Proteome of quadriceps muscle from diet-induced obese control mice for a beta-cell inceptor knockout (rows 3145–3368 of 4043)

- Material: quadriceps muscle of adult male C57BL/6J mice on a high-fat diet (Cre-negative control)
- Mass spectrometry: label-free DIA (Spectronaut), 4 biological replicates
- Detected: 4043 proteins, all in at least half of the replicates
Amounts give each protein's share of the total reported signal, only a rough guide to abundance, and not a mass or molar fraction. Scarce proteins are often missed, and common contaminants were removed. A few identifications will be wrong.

Rank	Gene	Name	Amount (ppm)	Seen in
3145	Dis3	Exosome complex exonuclease RRP44	6.7	4/4
3146	Nup155	Nuclear pore complex protein Nup155	6.7	4/4
3147	Ptms	Parathymosin	6.7	4/4
3148	Pitpnb	Isoform of P53811, Phosphatidylinositol transfer protein beta isoform	6.7	4/4
3149	Ears2	Nondiscriminating glutamyl-tRNA synthetase EARS2, mitochondrial	6.7	2/4
3150	C6	Complement component C6	6.7	4/4
3151	Rheb	GTP-binding protein Rheb	6.7	2/4
3152	Afdn	Afadin	6.7	3/4
3153	Nes	Nestin	6.7	4/4
3154	Srpk1	SRSF protein kinase 1	6.7	3/4
3155	Aebp1	Adipocyte enhancer-binding protein 1	6.7	4/4
3156	Arid1b	AT-rich interactive domain-containing protein 1B	6.6	4/4
3157	Nudt18	8-oxo-dGDP phosphatase NUDT18	6.6	4/4
3158	Rps27l	Small ribosomal subunit protein eS27-like	6.6	2/4
3159	Man1a1	Mannosyl-oligosaccharide 1,2-alpha-mannosidase IA	6.6	2/4
3160	Ptp4a2	Protein tyrosine phosphatase type IVA 2	6.6	2/4
3161	Seh1l	Nucleoporin SEH1	6.6	2/4
3162	Cherp	Calcium homeostasis endoplasmic reticulum protein	6.6	3/4
3163	Nup54	Nuclear pore complex protein Nup54	6.6	4/4
3164	Serhl	Serine hydrolase-like protein	6.6	4/4
3165	Acap2	Arf-GAP with coiled-coil, ANK repeat and PH domain-containing protein 2	6.6	4/4
3166	Smpd4	Sphingomyelin phosphodiesterase 4	6.6	2/4
3167	Ubl4a	Ubiquitin-like protein 4A	6.6	4/4
3168	Nudt19	Acyl-coenzyme A diphosphatase NUDT19	6.6	2/4
3169	Ggps1	Geranylgeranyl pyrophosphate synthase	6.5	4/4
3170	Arhgap12	Rho GTPase-activating protein 12	6.5	3/4
3171	Cutc	Copper homeostasis protein cutC homolog	6.5	3/4
3172	Rmnd5a	E3 ubiquitin-protein ligase RMND5A	6.5	4/4
3173	Rxra	Retinoic acid receptor RXR-alpha	6.5	2/4
3174	Prnp	Major prion protein	6.5	4/4
3175	Mms19	MMS19 nucleotide excision repair protein homolog	6.5	3/4
3176	Snx17	Sorting nexin-17	6.5	2/4
3177	Masp2	Mannan-binding lectin serine protease 2	6.5	4/4
3178	Nefh	Neurofilament heavy polypeptide	6.5	4/4
3179	Cstf2	Cleavage stimulation factor subunit 2	6.5	2/4
3180	Aldob	Fructose-bisphosphate aldolase B	6.5	3/4
3181	Sdf2l1	Stromal cell-derived factor 2-like protein 1	6.4	3/4
3182	Cobll1	Cordon-bleu protein-like 1	6.4	3/4
3183	Cd163	Scavenger receptor cysteine-rich type 1 protein M130	6.4	4/4
3184	Prpsap2	Phosphoribosyl pyrophosphate synthase-associated protein 2	6.4	3/4
3185	Hexa	Beta-hexosaminidase subunit alpha	6.4	3/4
3186	Mprip	Isoform of P97434, Myosin phosphatase Rho-interacting protein	6.4	3/4
3187	Aacs	Acetoacetyl-CoA synthetase	6.4	3/4
3188	Trappc1	Trafficking protein particle complex subunit 1	6.4	2/4
3189	Fkbp9	Peptidyl-prolyl cis-trans isomerase FKBP9	6.4	2/4
3190	Cnot9	CCR4-NOT transcription complex subunit 9	6.4	2/4
3191	Fdxr	NADPH:adrenodoxin oxidoreductase, mitochondrial	6.4	4/4
3192	Ntan1	Isoform of Q64311, Protein N-terminal asparagine amidohydrolase	6.3	2/4
3193	Ppfibp1	Liprin-beta-1	6.3	3/4
3194	Ddx20	Probable ATP-dependent RNA helicase DDX20	6.3	2/4
3195	Pdcd6	Programmed cell death protein 6	6.3	2/4
3196	Sec61a1	Protein transport protein Sec61 subunit alpha isoform 1	6.3	4/4
3197	Slc27a5	Long-chain fatty acid transport protein 5	6.3	2/4
3198	Scn4a	Sodium channel protein type 4 subunit alpha	6.3	4/4
3199	Igkv5-39	Ig-like domain-containing protein	6.2	3/4
3200	Pithd1	PITH domain-containing protein 1	6.2	2/4
3201	Hnrnph3	Isoform of D3Z3N4, Heterogeneous nuclear ribonucleoprotein H3	6.2	2/4
3202	Jak1	Tyrosine-protein kinase JAK1	6.2	2/4
3203	Ppfia1	Ppfia1 protein	6.2	4/4
3204	Plcb3	1-phosphatidylinositol 4,5-bisphosphate phosphodiesterase beta-3	6.2	3/4
3205	Gmppa	Mannose-1-phosphate guanylyltransferase regulatory subunit alpha	6.2	2/4
3206	Cdc42bpb	Serine/threonine-protein kinase MRCK beta	6.1	3/4
3207	Pxmp2	Peroxisomal membrane protein 2	6.1	2/4
3208	Ces2g	Carboxylic ester hydrolase	6.1	4/4
3209	Tmem201	Transmembrane protein 201	6.1	2/4
3210	Prrc2c	Protein PRRC2C	6.1	4/4
3211	Vps16	Vacuolar protein sorting-associated protein 16 homolog	6.1	2/4
3212	Polr2b	DNA-directed RNA polymerase II subunit RPB2	6.1	2/4
3213	Lmf1	Lipase maturation factor 1	6.1	2/4
3214	Elac2	Zinc phosphodiesterase ELAC protein 2	6.1	2/4
3215	Raly	RNA-binding protein Raly	6.1	2/4
3216	Atl1	Atlastin-1	6	3/4
3217	Dpp8	Dipeptidyl peptidase 8	6	2/4
3218	Ppp2r2d	Serine/threonine-protein phosphatase 2A 55 kDa regulatory subunit B delta isoform	6	3/4
3219	Sec24c	Isoform of G3X972, Sec24-related gene family, member C (S. cerevisiae)	6	3/4
3220	Camsap1	Calmodulin-regulated spectrin-associated protein 1	6	2/4
3221	Ogfr	Opioid growth factor receptor	6	3/4
3222	Pgrmc2	Membrane-associated progesterone receptor component 2	6	3/4
3223	Trip11	GRIP domain-containing protein	6	4/4
3224	Wdr12	Ribosome biogenesis protein WDR12	5.9	2/4
3225	Fastkd2	FAST kinase domain-containing protein 2, mitochondrial	5.9	4/4
3226	Elp4	Elongator complex protein 4	5.9	3/4
3227	Pex5	Peroxisomal targeting signal 1 receptor	5.9	2/4
3228	Smad2	Mothers against decapentaplegic homolog 2	5.9	2/4
3229	Pi4ka	Phosphatidylinositol 4-kinase alpha	5.9	3/4
3230	Csrp3	Cysteine and glycine-rich protein 3	5.9	3/4
3231	Arfgef1	Brefeldin A-inhibited guanine nucleotide-exchange protein 1	5.9	2/4
3232	Tmed7	GOLD domain-containing protein	5.9	2/4
3233	Scarb1	Scavenger receptor class B member 1	5.9	2/4
3234	Plbd2	Putative phospholipase B-like 2	5.9	2/4
3235	Carm1	Histone-arginine methyltransferase CARM1	5.8	2/4
3236	Prpf4	U4/U6 small nuclear ribonucleoprotein Prp4	5.8	2/4
3237	Sec24b	Sec24-related gene family, member B (S. cerevisiae)	5.8	2/4
3238	Pip5k1a	Phosphatidylinositol 4-phosphate 5-kinase type-1 alpha	5.8	2/4
3239	Crppa	D-ribitol-5-phosphate cytidylyltransferase	5.8	3/4
3240	Tnrc6b	Trinucleotide repeat-containing gene 6B protein	5.8	2/4
3241	Rigi	Antiviral innate immune response receptor RIG-I	5.8	3/4
3242	Rusf1	Isoform of Q91W34, RUS family member 1	5.8	4/4
3243	Apom	Apolipoprotein M	5.8	3/4
3244	Safb2	Scaffold attachment factor B2	5.8	2/4
3245	Nsun2	RNA cytosine C(5)-methyltransferase NSUN2	5.8	3/4
3246	Pglyrp2	N-acetylmuramoyl-L-alanine amidase	5.8	2/4
3247	Smad1	Mothers against decapentaplegic homolog 1	5.8	2/4
3248	Itch	E3 ubiquitin-protein ligase Itchy	5.8	2/4
3249	C1qbp	Isoform of O35658, Complement component 1 Q subcomponent-binding protein, mitochondrial	5.8	2/4
3250	Ubap2	Ubiquitin-associated protein 2	5.8	3/4
3251	Raph1	Ras association (RalGDS/AF-6) and pleckstrin homology domains 1	5.8	3/4
3252	Vkorc1l1	Vitamin K epoxide reductase complex subunit 1-like protein 1	5.8	2/4
3253	Exog	Nuclease EXOG, mitochondrial	5.7	2/4
3254	Tbcc	Isoform of Q8VCN9, Tubulin-folding cofactor C	5.7	2/4
3255	Flot1	Flotillin-1	5.7	3/4
3256	Cdk5rap3	CDK5 regulatory subunit-associated protein 3	5.7	4/4
3257	Dstn	Destrin	5.7	3/4
3258	Pts	6-pyruvoyl tetrahydrobiopterin synthase	5.7	2/4
3259	Umps	Uridine 5'-monophosphate synthase	5.7	3/4
3260	Ttll7	Tubulin polyglutamylase TTLL7	5.7	2/4
3261	Pak3	Serine/threonine-protein kinase PAK 3	5.7	2/4
3262	Bnip1	Vesicle transport protein SEC20	5.7	4/4
3263	Uevld	Ubiquitin-conjugating enzyme E2 variant 3	5.6	2/4
3264	Adipoq	Adiponectin	5.6	4/4
3265	Pck2	Phosphoenolpyruvate carboxykinase [GTP], mitochondrial	5.6	2/4
3266	Sord	Sorbitol dehydrogenase	5.6	4/4
3267	Fbxo22	F-box only protein 22	5.6	4/4
3268	Sec16a	Protein transport protein Sec16A	5.6	4/4
3269	Vti1b	Isoform of O88384, t-SNARE coiled-coil homology domain-containing protein	5.6	2/4
3270	Eif4a3	Eukaryotic initiation factor 4A-III	5.6	4/4
3271	Nup98	Nuclear pore complex protein Nup98-Nup96	5.6	3/4
3272	Aamp	WD_REPEATS_REGION domain-containing protein	5.6	3/4
3273	Nup210	Nuclear pore membrane glycoprotein 210	5.6	4/4
3274	Zw10	Centromere/kinetochore protein zw10 homolog	5.6	2/4
3275	Trim25	E3 ubiquitin/ISG15 ligase TRIM25	5.6	4/4
3276	Tgtp2/Tgtp1	T-cell-specific guanine nucleotide triphosphate-binding protein 2	5.6	2/4
3277	Tspo	Translocator protein	5.6	2/4
3278	Snx6	Sorting nexin-6	5.6	4/4
3279	Dyrk1a	Dual specificity tyrosine-phosphorylation-regulated kinase 1A	5.6	2/4
3280	Xrn1	Isoform of P97789, 5'-3' exoribonuclease 1	5.6	3/4
3281	Plxnb2	Plexin-B2	5.5	3/4
3282	Rrp1	Ribosomal RNA processing protein 1 homolog A	5.5	4/4
3283	Serpinf1	Pigment epithelium-derived factor	5.5	2/4
3284	Txnrd3	Thioredoxin reductase 3	5.5	3/4
3285	Wapl	Wings apart-like protein homolog	5.5	2/4
3286	Agfg1	Arf-GAP domain and FG repeat-containing protein 1	5.5	2/4
3287	Dennd4b	DENN domain-containing protein 4B	5.5	2/4
3288	Tbc1d15	TBC1 domain family member 15	5.5	2/4
3289	Anp32a	Acidic leucine-rich nuclear phosphoprotein 32 family member A	5.5	4/4
3290	Cfap36	Cilia- and flagella-associated protein 36	5.5	2/4
3291	Fam120b	Constitutive coactivator of peroxisome proliferator-activated receptor gamma	5.5	3/4
3292	Pvr	Poliovirus receptor	5.5	2/4
3293	Arhgef6	Rho guanine nucleotide exchange factor 6	5.5	3/4
3294	Elp2	Elongator complex protein 2	5.5	2/4
3295	Gpc6	Glypican-6	5.5	2/4
3296	Tnfaip8	Tumor necrosis factor alpha-induced protein 8	5.4	2/4
3297	Gltp	Glycolipid transfer protein	5.4	3/4
3298	Plod3	Multifunctional procollagen lysine hydroxylase and glycosyltransferase LH3	5.4	2/4
3299	Hspa12a	Heat shock 70 kDa protein 12A	5.4	4/4
3300	Nipsnap1	Protein NipSnap homolog 1	5.4	4/4
3301	Gnpnat1	Glucosamine 6-phosphate N-acetyltransferase	5.4	3/4
3302	Pds5a	Sister chromatid cohesion protein PDS5 homolog A	5.4	4/4
3303	Ganc	Neutral alpha-glucosidase C	5.4	2/4
3304	Nrbf2	Nuclear receptor-binding factor 2	5.4	2/4
3305	Chd4	Chromodomain-helicase-DNA-binding protein 4	5.4	4/4
3306	Pnpla6	Patatin-like phospholipase domain-containing protein 6	5.3	2/4
3307	Enah	Protein enabled homolog	5.3	3/4
3308	Pde2a	cGMP-dependent 3',5'-cyclic phosphodiesterase	5.3	2/4
3309	Lrrfip2	Isoform of Q91WK0, Leucine-rich repeat flightless-interacting protein 2	5.3	4/4
3310	Gbp2	Guanylate-binding protein 2	5.3	2/4
3311	Tcirg1	V-type proton ATPase subunit a	5.3	2/4
3312	Nmral1	NmrA-like family domain-containing protein 1	5.3	3/4
3313	Ppp1r9b	Neurabin-2	5.3	2/4
3314	Ppp2r5d	Isoform of Q7TNL5, Serine/threonine-protein phosphatase 2A 56 kDa regulatory subunit	5.3	2/4
3315	Lsm4	U6 snRNA-associated Sm-like protein LSm4	5.3	4/4
3316	Pex12	Peroxisome assembly protein 12	5.3	3/4
3317	Nup188	Nucleoporin NUP188	5.3	3/4
3318	Irf3	Interferon regulatory factor 3	5.2	2/4
3319	Mfsd10	Major facilitator superfamily domain-containing protein 10	5.2	2/4
3320	Dync1li2	Cytoplasmic dynein 1 light intermediate chain 2	5.2	2/4
3321	Dnaja4	DnaJ homolog subfamily A member 4	5.2	4/4
3322	Mrpl48	Isoform of Q8JZS9, Ribosomal_S10 domain-containing protein	5.2	2/4
3323	Coro1c	Coronin-1C	5.2	4/4
3324	Ctsc	Dipeptidyl peptidase 1	5.2	2/4
3325	Farp1	FERM, ARHGEF and pleckstrin domain-containing protein 1	5.2	4/4
3326	Acp2	Lysosomal acid phosphatase	5.2	2/4
3327	Emc8	ER membrane protein complex subunit 8	5.1	2/4
3328	Timm8b	Mitochondrial import inner membrane translocase subunit Tim8 B	5.1	2/4
3329	Nfx1	Transcriptional repressor NF-X1	5.1	4/4
3330	Gnb4	Guanine nucleotide-binding protein subunit beta-4	5.1	2/4
3331	Plxna4	Plexin-A4	5.1	2/4
3332	Mrps15	Small ribosomal subunit protein uS15m	5.1	2/4
3333	Alas1	5-aminolevulinate synthase, non-specific, mitochondrial	5.1	2/4
3334	Pak1ip1	p21-activated protein kinase-interacting protein 1	5.1	4/4
3335	Ufm1	Ubiquitin-fold modifier 1	5	2/4
3336	C4b	Complement C4-B	5	4/4
3337	Nemf	Ribosome quality control complex subunit NEMF	5	3/4
3338	App	Amyloid-beta precursor protein	5	4/4
3339	Sel1l	Protein sel-1 homolog 1	5	2/4
3340	Ascc1	Activating signal cointegrator 1 complex subunit 1	5	2/4
3341	Smyd3	Histone-lysine N-methyltransferase SMYD3	5	2/4
3342	Slc35a3	Isoform of Q8R1T4, UDP-N-acetylglucosamine transporter	5	2/4
3343	Emc9	ER membrane protein complex subunit 9	5	2/4
3344	Aftph	Aftiphilin	5	4/4
3345	Cntfr	Ciliary neurotrophic factor receptor subunit alpha	5	2/4
3346	Emilin1	EMILIN-1	5	2/4
3347	Cyp4a10	Cytochrome P450 4A10	5	2/4
3348	Gucy1b1	Guanylate cyclase soluble subunit beta-1	5	2/4
3349	Scd1	Acyl-CoA desaturase 1	4.9	2/4
3350	Ighv1-52	Ig-like domain-containing protein	4.9	3/4
3351	Trim32	E3 ubiquitin-protein ligase TRIM32	4.9	2/4
3352	Xpo4	Exportin-4	4.9	2/4
3353	Rasip1	Ras-interacting protein 1	4.9	2/4
3354	Jchain	Immunoglobulin J chain	4.9	2/4
3355	Pals1	Protein PALS1	4.9	2/4
3356	MGI:1916405	Uncharacterized protein CXorf38 homolog	4.9	2/4
3357	Ncam1	Neural cell adhesion molecule 1	4.9	4/4
3358	Galm	Galactose mutarotase	4.9	2/4
3359	Yif1b	Protein YIF1B	4.9	2/4
3360	Strn	Striatin	4.9	2/4
3361	Rrp12	RRP12-like protein	4.9	3/4
3362	Tor3a	Torsin-3A	4.8	2/4
3363	Tprg1l	Tumor protein p63-regulated gene 1-like protein	4.8	4/4
3364	Ppp1r1a	Protein phosphatase 1 regulatory subunit 1A	4.8	3/4
3365	Sgpl1	Sphingosine-1-phosphate lyase 1	4.8	3/4
3366	Ccny	Cyclin-Y	4.8	2/4
3367	Ncdn	Neurochondrin	4.8	2/4
3368	Abca8b	ABC-type organic anion transporter ABCA8B	4.8	2/4